Poldip3 (Polymerase delta-interacting protein 3) in Mus musculus (entries 1 to 160 of 321)

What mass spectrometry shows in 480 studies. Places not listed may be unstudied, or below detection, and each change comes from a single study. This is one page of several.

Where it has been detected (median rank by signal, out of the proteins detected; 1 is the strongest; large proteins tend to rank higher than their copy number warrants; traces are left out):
B16-F10 cells; no. 560 of 7400 (1 study)
bone marrow inflammatory monocytes; no. 620 of 6700 (1 study)
activated CD4+ T cells; no. 580 of 4600 (2 studies, 300 to 860)
B cells; no. 680 of 6000 (3 studies, 670 to 830)
CGR8 cells; no. 730 of 6000 (1 study)
naive CD4+ T cells; no. 550 of 3500 (4 studies, 520 to 820)
induced regulatory T cells; no. 590 of 3800 (1 study)
activated B cells; no. 910 of 7800 (2 studies, 830 to 990)
pluripotent stem cells; no. 870 of 7000 (1 study)
intestinal crypts; no. 700 of 4100 (1 study)
spleen B cells; no. 860 of 5900 (2 studies, 810 to 910)
naive CD8+ T cells; no. 770 of 4700 (2 studies, 620 to 930)
embryo head; no. 990 of 7400 (1 study)
marginal zone B cells; no. 810 of 4900 (1 study)
splenic marginal zone B cells; no. 810 of 4900 (1 study)
blood progenitor cells; no. 1100 of 8300 (1 study)
preCFU-E bone marrow progenitors; no. 820 of 4400 (1 study)
MutuDC cells; no. 1000 of 6400 (1 study)
lymph node T cells; no. 1100 of 7000 (1 study)
preMegE bone marrow progenitors; no. 860 of 4200 (1 study)
posterior presomitic mesoderm; no. 1100 of 7400 (1 study)
anterior presomitic mesoderm; no. 1200 of 7500 (1 study)
bone marrow pro/pre-B cells; no. 880 of 4200 (1 study)
liver sinusoidal endothelial cells; no. 1100 of 6500 (1 study)
ML-1 cells; no. 1100 of 7000 (1 study)
Pfa1 cells; no. 880 of 4100 (1 study)
Neuro-2a cells; no. 1000 of 5200 (4 studies, 540 to 1600)
inhibitory forebrain neurons; no. 860 of 3800 (1 study)
CD8+ T cells; no. 1100 of 6600 (13 studies, middle half 880 to 1400)
retinal progenitor cells; no. 970 of 4700 (1 study)
CD4+ T cells; no. 1100 of 6600 (8 studies, middle half 1100 to 1200)
somites; no. 1200 of 7500 (1 study)
Th2 cells; no. 1200 of 7200 (2 studies, 960 to 1500)
Th17 cells; no. 1000 of 4600 (2 studies, 550 to 1500)
head; no. 1200 of 5800 (1 study)
fibroblasts; no. 1300 of 6400 (2 studies, 920 to 1600)
cytotoxic T cells; no. 1300 of 6600 (5 studies, 1000 to 1600)
LLC cells; no. 1200 of 5500 (1 study)
spermatogonia; no. 1300 of 5900 (2 studies)
T cells; no. 1200 of 5100 (4 studies, 570 to 1700)
cortical cultures; no. 550 of 1100 (1 study)
ileum; no. 1300 of 6100 (1 study)
thymus; no. 1500 of 7900 (2 studies)
MEF cells; no. 1200 of 5100 (1 study)
Hoxb8 progenitor cells; no. 1200 of 4800 (1 study)
E0771 cells; no. 1300 of 6000 (1 study)
LM3 cells; no. 1300 of 5800 (1 study)
J774A.1 cells; no. 1300 of 5900 (1 study)
T-cell blasts; no. 1100 of 4100 (1 study)
embryo; no. 1300 of 5700 (1 study)
proximal colon; no. 1400 of 5900 (1 study)
Pfa1 embryonic fibroblasts; no. 780 of 1900 (1 study)
abscess interface (Mus musculus with Staphylococcus aureus); no. 850 of 2200 (1 study)
KP-1 cells; no. 1100 of 3600 (1 study)
B16 cells; no. 1400 of 5600 (1 study)
embryonic stem cells; no. 1300 of 4900 (26 studies, middle half 1100 to 1600)
bone marrow monocytes; no. 1200 of 4100 (1 study)
BV-2 cells; no. 1500 of 6200 (3 studies, 940 to 2600)
distal colon; no. 1400 of 6000 (1 study)
neural retina; no. 1500 of 6200 (2 studies, 1200 to 1800)
spinal cord stem cell cultures; no. 1300 of 4900 (1 study)
natural killer cells; no. 1300 of 4600 (2 studies, 1100 to 1500)
splenic CD4+ T cells; no. 800 of 1700 (1 study)
embryonic fibroblasts; no. 1400 of 5300 (24 studies, middle half 1100 to 1900)
neural progenitor cells; no. 1300 of 4600 (2 studies, 1100 to 1600)
colon epithelium (Mus musculus with Citrobacter rodentium); no. 1600 of 6300 (1 study)
neocortex; no. 1400 of 5100 (1 study)
leukemia stem cells; no. 1500 of 6100 (2 studies, 1100 to 2000)
BMA3.1A7 cells; no. 1500 of 5500 (1 study)
CLU177 cells; no. 1300 of 4100 (1 study)
pre-B cells; no. 1100 of 3000 (2 studies, 1000 to 1300)
kidney abscess (Mus musculus with Staphylococcus aureus); no. 950 of 2100 (1 study)
blastocyst; no. 1400 of 4400 (3 studies, 1200 to 1700)
alveolar type 2 cells; no. 1300 of 3700 (1 study)
muscle stem cells; no. 1600 of 5900 (2 studies, 1500 to 1800)
small cell lung cancer cells; no. 1600 of 5700 (1 study)
pancreatic cancer organoids; no. 1500 of 5100 (1 study)
gastruloids; no. 1500 of 5000 (1 study)
forebrain excitatory neurons; no. 1400 of 4700 (1 study)
lung tumor; no. 1500 of 5000 (2 studies, 810 to 2200)
blood basophils; no. 1300 of 3700 (1 study)
neural stem cells; no. 1400 of 4000 (3 studies, 1000 to 1400)
lung adenocarcinoma cells; no. 1600 of 5500 (1 study)
GT1-7 cells; no. 1400 of 4200 (1 study)
γδT17 cells; no. 1700 of 6100 (1 study)
ovary; no. 1800 of 6900 (2 studies, 1500 to 2200)
immortalized macrophages; no. 1300 of 3400 (2 studies, 1200 to 1500)
cortical neurons; no. 1700 of 5800 (6 studies, 760 to 4200)
olfactory bulb; no. 1600 of 5200 (2 studies, 1200 to 2000)
AML12 cells; no. 1500 of 4100 (3 studies, 1400 to 2200)
peritoneal exudate cells; no. 1600 of 4700 (1 study)
Ba/F3 cells; no. 1600 of 4900 (3 studies, 1600 to 1800)
kidney medullary cells; no. 1500 of 4200 (1 study)
mammary tumor cells; no. 1200 of 2700 (1 study)
Hepa 1-6 cells; no. 1800 of 6100 (2 studies, 1400 to 2300)
KPK cells; no. 1400 of 3700 (1 study)
microglia; no. 1900 of 6300 (7 studies, 890 to 3000)
IMG microglial cells; no. 2100 of 7700 (2 studies, 1800 to 2300)
muscle satellite cells; no. 1200 of 2700 (1 study)
immortalized bone marrow-derived macrophages; no. 1600 of 4400 (5 studies, 1000 to 2200)
spermatocytes; no. 2000 of 7000 (1 study)
spinal cord macrophages; no. 2200 of 8400 (1 study)
mIMCD-3 cells; no. 1800 of 5100 (2 studies, 840 to 2700)
NIH-3T3 cells; no. 1700 of 4900 (7 studies, 620 to 2200)
spleen; no. 2200 of 7500 (9 studies, middle half 1600 to 3000)
colon crypt stem cells; no. 1000 of 1600 (1 study)
glomerular endothelial cells; no. 1600 of 4000 (1 study)
retina; no. 1700 of 4500 (12 studies, middle half 1100 to 2200)
lineage-negative bone marrow cells; no. 1600 of 4000 (1 study)
bEnd.3 cells; no. 1900 of 5300 (2 studies, 1300 to 2400)
hepatocytes; no. 2100 of 6600 (3 studies, 1600 to 2200)
intestinal organoids; no. 1900 of 5300 (2 studies, 1500 to 2300)
AML cells; no. 2000 of 5600 (1 study)
RAW264.7 cells; no. 1900 of 5100 (4 studies, 1300 to 2300)
hematopoietic progenitor cells; no. 2100 of 6600 (1 study)
hepatoma cells; no. 2500 of 8600 (1 study)
embryonic cerebral cortex; no. 2100 of 6200 (2 studies, 1900 to 2300)
cancer-associated fibroblasts; no. 2000 of 5500 (1 study)
tail tendon; no. 1300 of 2300 (1 study)
primary myoblasts; no. 1900 of 5000 (2 studies, 1700 to 2100)
pancreatic epithelial cells; no. 2000 of 5400 (1 study)
macrophages; no. 2000 of 5500 (2 studies, 2000 to 2100)
neuroblastoma tumor; no. 2500 of 8200 (2 studies, 2400 to 2600)
pancreatic cancer cells; no. 2300 of 7100 (1 study)
kidney cortex; no. 1200 of 1800 (1 study)
bone marrow neutrophils; no. 1800 of 4100 (2 studies, 1600 to 2000)
CT26 cells; no. 1300 of 2100 (1 study)
glomerulus; no. 2200 of 6100 (3 studies, 1300 to 2600)
liver endothelial cells; no. 1800 of 4100 (1 study)
cultured microglia; no. 2400 of 7000 (1 study)
peritoneal macrophages; no. 2300 of 6800 (1 study)
NCU10K cells; no. 1700 of 3600 (1 study)
cortical neurons (Mus musculus with West Nile virus); no. 2000 of 4800 (1 study)
round spermatids; no. 2300 of 6100 (2 studies, 2100 to 2500)
TtT/GF cells; no. 1300 of 2000 (1 study)
iKras PDAC cells; no. 2100 of 5100 (1 study)
cortex; no. 2400 of 6700 (1 study)
femur; no. 2300 of 6200 (1 study)
mast cells; no. 2400 of 6600 (1 study)
cerebellum; no. 2200 of 5500 (9 studies, middle half 1800 to 2700)
lung tumor-derived cells; no. 1300 of 2000 (1 study)
colon epithelial cells; no. 2100 of 4700 (5 studies, 1000 to 2600)
C2C12 cells; no. 2400 of 6100 (2 studies, 1800 to 2900)
dentate gyrus; no. 2100 of 4700 (1 study)
RIL-175 cells; no. 1300 of 1900 (1 study)
primary neurons; no. 2900 of 9200 (1 study)
Hoxb8-derived neutrophils; no. 1900 of 3900 (1 study)
cortical GFP-negative cells; no. 1900 of 3900 (2 studies, 1600 to 2200)
lung neutrophils; no. 1900 of 3800 (1 study)
mini-oocytes; no. 2400 of 6000 (1 study)
cecal submucosal edema; no. 1400 of 2100 (1 study)
pancreatic islets; no. 2400 of 5900 (5 studies, 610 to 3100)
jejunum; no. 2300 of 5400 (3 studies, 1400 to 3800)
forearm bone; no. 2500 of 6400 (1 study)
pelvis; no. 2500 of 6100 (1 study)
dentate gyrus granule cell layer; no. 1900 of 3700 (1 study)
tenocytes; no. 2500 of 6200 (1 study)
Y1 cells; no. 1900 of 3400 (1 study)
blood myeloid cells; no. 2500 of 6000 (1 study)
testis; no. 2600 of 6600 (6 studies, 2000 to 3000)